# Aldehyde dehydrogenase 6 family member A1 (ALDH6A1), Oryctolagus cuniculus [G1U460]

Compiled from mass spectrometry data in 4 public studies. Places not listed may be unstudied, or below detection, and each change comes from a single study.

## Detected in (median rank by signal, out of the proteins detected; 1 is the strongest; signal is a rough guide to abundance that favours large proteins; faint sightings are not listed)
- liver (Oryctolagus cuniculus with Rabbit haemorrhagic disease virus) | rank 53 of 1200 (1 study)
- heart left ventricle | rank 130 of 4300 (1 study)
- liver | rank 100 of 800 (3 studies, 47 to 110)